# DMTF1 Cyclin-D-binding Myb-like transcription factor 1, Homo sapiens

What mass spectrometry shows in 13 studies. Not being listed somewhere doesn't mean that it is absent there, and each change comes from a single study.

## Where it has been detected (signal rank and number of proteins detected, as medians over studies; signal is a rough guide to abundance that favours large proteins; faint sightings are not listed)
• 2-cell embryo | no. 760 of 6100 (1 study)
• germinal vesicle oocytes | no. 770 of 6000 (1 study)
• Caco-2 cells | no. 2600 of 4200 (1 study)
• iPSC-derived cardiac cells | no. 3800 of 6800 (1 study)
• induced pluripotent stem cells | no. 5000 of 7900 (1 study)
• HEK293 cells | no. 5100 of 7700 (1 study)
• PANC-1 cells | no. 5200 of 7800 (1 study)
• HaCaT cells | no. 5400 of 8400 (1 study)
• A549 cells | no. 5400 of 8200 (1 study)
• iPSC-derived cardiomyocytes | no. 6500 of 11000 (1 study)
• MCF7 cells | no. 5800 of 8300 (1 study)

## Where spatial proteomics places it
• nucleus | NCI-H1568 cells

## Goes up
• cultured human cells; covalent PIN1 inhibitor CL41 vs DMSO: 1.4× (n=2)
• cultured human cells; covalent PIN1 inhibitor CL71 vs DMSO: 1.4× (n=2)
• human HEK293T cells; MLN4924 (2 µM, 24 h) vs DMSO: 1.6× (n=3)
• human OCI-Ly18 diffuse large B cell lymphoma cells; EZH2 inhibitor vs DMSO: quantified only in EZH2 inhibitor (n=4)
• human SEM B-cell acute lymphoblastic leukemia cells carrying an auxin-inducible degron on CTCF; CTCF degradation by IAA (48 h) vs untreated: 1.4× (n=3)

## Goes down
• human HEK293T cells; MG132 vs DMSO in cysteine-free medium: 1.5× (n=4)